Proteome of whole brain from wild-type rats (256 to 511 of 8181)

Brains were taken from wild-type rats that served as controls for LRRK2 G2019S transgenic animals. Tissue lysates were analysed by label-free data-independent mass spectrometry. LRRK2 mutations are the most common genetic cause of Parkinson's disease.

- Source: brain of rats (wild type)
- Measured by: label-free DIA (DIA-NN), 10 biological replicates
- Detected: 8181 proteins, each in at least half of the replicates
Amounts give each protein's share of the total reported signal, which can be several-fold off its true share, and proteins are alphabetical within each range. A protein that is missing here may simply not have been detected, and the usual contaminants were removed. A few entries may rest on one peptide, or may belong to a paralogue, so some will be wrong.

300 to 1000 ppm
- A0A0G2K3G4
- Acat1, Acetyl-CoA acetyltransferase, mitochondrial
- Acat2, Acetyl-CoA acetyltransferase, cytosolic
- Actn1, Alpha-actinin-1
- Actr3, Actin-related protein 3
- Add1, Alpha-adducin
- Ahcyl1, S-adenosylhomocysteine hydrolase-like protein 1
- Akr1a1, Aldo-keto reductase family 1 member A1
- Alb, Albumin
- Amph, Amphiphysin
- Ank2
- Ank3, Ankyrin-3
- Anxa6, Annexin
- Arf2, ADP-ribosylation factor 2
- Arf3/Arf1, ADP-ribosylation factor 3
- Arhgdia, Rho GDP-dissociation inhibitor 1
- Asrgl1, Isoaspartyl peptidase/L-asparaginase
- Atp2a2, Sarcoplasmic/endoplasmic reticulum calcium ATPase 2
- Atp2b1, Plasma membrane calcium-transporting ATPase 1
- Atp2b2, Plasma membrane calcium-transporting ATPase 2
- Atp5me, ATP synthase F(0) complex subunit e, mitochondrial
- Atp5mg, ATP synthase F(0) complex subunit g, mitochondrial
- Atp5po, ATP synthase peripheral stalk subunit OSCP, mitochondrial
- Atp6v0a1, V-type proton ATPase 116 kDa subunit a 1
- Atp6v1c1, V-type proton ATPase subunit C 1
- Atp6v1h, V-type proton ATPase subunit H
- Bcan, Brevican core protein
- Bcas1, Breast carcinoma-amplified sequence 1 homolog
- C1qbp, Complement component 1 Q subcomponent-binding protein, mitochondrial
- Cadm3, Cell adhesion molecule 3
- Cadm4, Cell adhesion molecule 4
- Canx, Calnexin
- Cap1, Adenylyl cyclase-associated protein 1
- Cap2, Adenylyl cyclase-associated protein 2
- Capzb, F-actin-capping protein subunit beta
- Caskin1, Caskin-1
- Cbr1, Carbonyl reductase [NADPH] 1
- Cct8, T-complex protein 1 subunit theta
- Cltb, Clathrin light chain B
- Cmpk1, UMP-CMP kinase
- Col1a1, Collagen alpha-1(I) chain
- Cotl1, Coactosin-like protein
- Cox7a2, Cytochrome c oxidase subunit 7A2, mitochondrial
- Cox7b, Cytochrome c oxidase subunit 7B, mitochondrial
- Cox7c, Cytochrome c oxidase subunit 7C, mitochondrial
- Csrp1, Cysteine and glycine-rich protein 1
- Cstb, Cystatin-B
- Ctsb, Cathepsin B
- Cyrib, Fam49b protein
- Dctn2, Dynactin subunit 2
- Ddah1, N(G),N(G)-dimethylarginine dimethylaminohydrolase 1
- Dlg4, Disks large homolog 4
- Dpysl3, Dihydropyrimidinase-related protein 3
- Dpysl5, Dihydropyrimidinase-related protein 5
- Ednra, Endothelin-1 receptor
- Eef2, Elongation factor 2
- Efhd2, EF-hand domain-containing protein D2
- Eif4b, Eukaryotic translation initiation factor 4B
- Epb41l3, Erythrocyte membrane protein band 4.1-like 3
- Exoc6, Exocyst complex component 6
- Fasn, Fatty acid synthase
- Gad2, Glutamate decarboxylase 2
- Gda, Guanine deaminase
- Gls, Glutaminase kidney isoform, mitochondrial
- Gnaq, Guanine nucleotide-binding protein G(q) subunit alpha
- Gng12, Guanine nucleotide-binding protein subunit gamma
- Gng2
- Gpd1, Glycerol-3-phosphate dehydrogenase [NAD(+)], cytoplasmic
- Gria2, Glutamate receptor 2
- Gsta3, Glutathione S-transferase alpha-3
- Gstm7, Glutathione S-transferase Mu 7
- Gsto1, Glutathione S-transferase omega-1
- Hapln1, Hyaluronan and proteoglycan link protein 1
- Hcn3, Potassium/sodium hyperpolarization-activated cyclic nucleotide-gated channel 3
- Hdgfl2, Hepatoma-derived growth factor-related protein 2
- Hdgfl3, Hepatoma-derived growth factor-related protein 3
- Hepacam, Hepatic and glial cell adhesion molecule
- Hist3h2ba, Histone H2B
- Hmgn2, Non-histone chromosomal protein HMG-17
- Hnrnpd, Heterogeneous nuclear ribonucleoprotein D0
- Hnrnph2, Heterogeneous nuclear ribonucleoprotein H2
- Hnrnpl, Heterogeneous nuclear ribonucleoprotein L
- Hnrnpu, Heterogeneous nuclear ribonucleoprotein U
- Hprt1, Hypoxanthine-guanine phosphoribosyltransferase
- Hsp90b1, Endoplasmin
- Hspa4, Heat shock 70 kDa protein 4
- Hspa9, Stress-70 protein, mitochondrial
- Hsph1, Heat shock protein 105 kDa
- Idh3g, Isocitrate dehydrogenase [NAD] subunit, mitochondrial
- Immt, MICOS complex subunit MIC60
- Lancl1, Glutathione S-transferase LANCL1
- Lasp1, LIM and SH3 domain protein 1
- Lgals1, Galectin-1
- Lin7c, Protein lin-7 homolog C
- Lsmem1, Leucine-rich single-pass membrane protein 1
- Map1a, Microtubule-associated protein 1A
- Map1lc3a, Microtubule-associated protein 1 light chain 3 alpha
- Map1lc3b, Microtubule-associated protein 1 light chain 3 beta
- Mapk1, Mitogen-activated protein kinase 1
- Mapre1, Microtubule-associated protein RP/EB family member 1
- Mapre3, Microtubule-associated protein RP/EB family member 3
- Myl6
- Myo1d, Unconventional myosin-Id
- Nap1l4, Nucleosome assembly protein 1-like 4
- Napa, Alpha-soluble NSF attachment protein
- Napb, Beta-soluble NSF attachment protein
- Ncald, Neurocalcin-delta
- Ncan, Neurocan core protein
- Ncl, Nucleolin
- Ndrg4, Protein NDRG4
- Ndufa13, NADH dehydrogenase [ubiquinone] 1 alpha subcomplex subunit 13
- Ndufa2, NADH dehydrogenase [ubiquinone] 1 alpha subcomplex subunit 2
- Ndufa7, NADH dehydrogenase [ubiquinone] 1 alpha subcomplex subunit 7
- Ndufab1, Acyl carrier protein
- Ndufb1, NADH dehydrogenase [ubiquinone] 1 beta subcomplex subunit 1
- Ndufb10, NADH dehydrogenase [ubiquinone] 1 beta subcomplex subunit 10
- Ndufb5, NADH dehydrogenase [ubiquinone] 1 beta subcomplex subunit 5, mitochondrial
- Ndufb6
- Ndufs1, NADH-ubiquinone oxidoreductase 75 kDa subunit, mitochondrial
- Ndufs2, NADH dehydrogenase [ubiquinone] iron-sulfur protein 2, mitochondrial
- Ndufs3, NADH dehydrogenase [ubiquinone] iron-sulfur protein 3, mitochondrial
- Ndufs6, NADH dehydrogenase [ubiquinone] iron-sulfur protein 6, mitochondrial
- Ndufv1, NADH dehydrogenase [ubiquinone] flavoprotein 1, mitochondrial
- Ndufv2, NADH dehydrogenase [ubiquinone] flavoprotein 2, mitochondrial
- Negr1, Neuronal growth regulator 1
- Nfasc, Neurofascin
- Nherf1, Na(+)/H(+) exchange regulatory cofactor NHE-RF1
- Nipsnap1, Nipsnap homolog 1
- Npepps, Aminopeptidase
- Omg, Oligodendrocyte-myelin glycoprotein
- Otub1, Ubiquitin thioesterase OTUB1
- P4hb, Protein disulfide-isomerase
- Pabpc1, Polyadenylate-binding protein 1
- Pafah1b1, Platelet-activating factor acetylhydrolase IB subunit alpha
- Palm, Paralemmin-1
- Pc, Pyruvate carboxylase, mitochondrial
- Pdia3, Protein disulfide-isomerase A3
- Pfkl, ATP-dependent 6-phosphofructokinase, liver type
- Pfkp, ATP-dependent 6-phosphofructokinase, platelet type
- Pfn1, Profilin-1
- Phb1, Prohibitin 1
- Phb2, Prohibitin-2
- Phyhip, Phytanoyl-CoA hydroxylase-interacting protein
- Pin1, Peptidyl-prolyl cis-trans isomerase
- Pitpna, Phosphatidylinositol transfer protein alpha isoform
- Ppp2cb, Serine/threonine-protein phosphatase 2A catalytic subunit beta isoform
- Ppp2r1a, Protein phosphatase 2 scaffold subunit A alpha
- Ppp2r1b, Serine/threonine-protein phosphatase 2A 65 kDa regulatory subunit A beta isoform
- Prdx3, Thioredoxin-dependent peroxide reductase, mitochondrial
- Psma1, Proteasome subunit alpha type-1
- Psmc3, 26S proteasome regulatory subunit 6A
- Psmd1, 26S proteasome non-ATPase regulatory subunit 1
- Ptprd
- Ptprz1, Receptor-type tyrosine-protein phosphatase zeta
- Pygm, Alpha-1,4 glucan phosphorylase
- Qdpr, Dihydropteridine reductase
- Rab10, small monomeric GTPase
- Rab1A, Ras-related protein Rab-1A
- Rab2a, Ras-related protein Rab-2A
- Rab3a, Ras-related protein Rab-3A
- Rac1, Ras-related C3 botulinum toxin substrate 1
- Rala, Ras-related protein Ral-A
- Ran, GTP-binding nuclear protein Ran
- Rap1a, Ras-related protein Rap-1A
- Rhoa, Transforming protein RhoA
- Rlc-a, Myosin regulatory light chain RLC-A
- Rph3a, Rabphilin-3A
- Rpl10a, Large ribosomal subunit protein uL1
- Rpl12, Large ribosomal subunit protein uL11
- Rpl26, Large ribosomal subunit protein uL24
- Rpl8, Large ribosomal subunit protein uL2
- Rps20, Small ribosomal subunit protein uS10
- Rtn4, Reticulon-4
- Rtraf, RNA transcription, translation and transport factor protein
- Scn2a, Sodium channel protein type 2 subunit alpha
- Scrn1, Secernin-1
- Sdha, Succinate dehydrogenase [ubiquinone] flavoprotein subunit, mitochondrial
- Septin3, Neuronal-specific septin-3
- Septin4, Septin-4
- Septin5, Septin-5
- Septin6, Septin
- Septin8, Septin
- Sh3glb2
- Slc12a5, Solute carrier family 12 member 5
- Slc1a6, Excitatory amino acid transporter 4
- Slc2a3, Solute carrier family 2, facilitated glucose transporter member 3
- Slc7a8, Large neutral amino acids transporter small subunit 2
- Snap91, Clathrin coat assembly protein AP180
- Sncg, Synuclein, gamma
- Stip1, Stress-induced-phosphoprotein 1
- Sucla2, Succinate--CoA ligase [ADP-forming] subunit beta, mitochondrial
- Sv2a, Synaptic vesicle glycoprotein 2A
- Syngr1, Synaptogyrin-1
- Syngr3, Synaptogyrin 3
- Tagln, Transgelin
- Tagln3, Transgelin-3
- Taldo1, Transaldolase
- Tceal6, Transcription elongation factor A like 3
- Tkt, Transketolase
- Tpm1, Tropomyosin alpha-1 chain
- Trappc2, Trafficking protein particle complex 2
- Uba1, Ubiquitin-like modifier-activating enzyme 1
- Ube2e3, E2 ubiquitin-conjugating enzyme
- Ube2n, Ubiquitin-conjugating enzyme E2 N
- Ube2v1, Ubiquitin conjugating enzyme E2 V1
- Ube2v2, Ubiquitin-conjugating enzyme E2 variant 2
- Ubxn1, UBX domain-containing protein 1
- Uqcr10
- Uqcrb, Cytochrome b-c1 complex subunit 7
- Vcp, Transitional endoplasmic reticulum ATPase
- Vim, Vimentin
- Vps11, Vacuolar protein sorting-associated protein 11 homolog
- Vps29, Vacuolar protein sorting-associated protein 29
- Vps52, Vacuolar protein sorting-associated protein 52 homolog
- Wars1, Tryptophan--tRNA ligase, cytoplasmic
- Wdr1, WD repeat-containing protein 1

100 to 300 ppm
- Acsf3, Acyl-CoA synthetase family member 3
- Ak4, Adenylate kinase 4, mitochondrial
- Aldh5a1, Succinate-semialdehyde dehydrogenase
- Atp2b4, Plasma membrane calcium-transporting ATPase 4
- Atp6v1g2, V-type proton ATPase subunit G
- Cct2, T-complex protein 1 subunit beta
- Cct3, T-complex protein 1 subunit gamma
- Cldn11, Claudin
- Cttn, Src substrate cortactin
- Cyfip2, Cytoplasmic FMR1-interacting protein
- Eef1g, Elongation factor 1-gamma
- Gdap1l1, Ganglioside-induced differentiation-associated protein 1-like 1
- Gphn, Gephyrin
- Gstm1, Glutathione S-transferase Mu 1
- Gstm5, Glutathione S-transferase Mu 5
- H2az1, Histone H2A.Z
- Map2k1, Dual specificity mitogen-activated protein kinase kinase 1
- Ndufa9, NADH dehydrogenase [ubiquinone] 1 alpha subcomplex subunit 9, mitochondrial
- Pbxip1, Pre-B-cell leukemia transcription factor-interacting protein 1
- Phf24, PHD finger protein 24
- Phgdh, D-3-phosphoglycerate dehydrogenase
- Prkacb, cAMP-dependent protein kinase catalytic subunit beta
- Prkar2b, cAMP-dependent protein kinase type II-beta regulatory subunit
- Prrt2, Proline-rich transmembrane protein 2
- Psma3, Proteasome subunit alpha type-3
- Rab11b, Ras-related protein Rab-11B
- Rab2b
- Rab7a, Ras-related protein Rab-7a
- Rac3, Rac family small GTPase 3
- Rpl32, Large ribosomal subunit protein eL32
- Rps19, Small ribosomal subunit protein eS19
- Rps4x, Small ribosomal subunit protein eS4
- Sfxn3, Sideroflexin-3
- Slc25a11, Mitochondrial 2-oxoglutarate/malate carrier protein
- Srsf1, Serine/arginine-rich splicing factor 1
- Tcp1, T-complex protein 1 subunit alpha
- Timm10, Mitochondrial import inner membrane translocase subunit Tim10
- Tst, Thiosulfate sulfurtransferase
- Tubb2b, Tubulin beta-2B chain
- Tufm, Elongation factor Tu, mitochondrial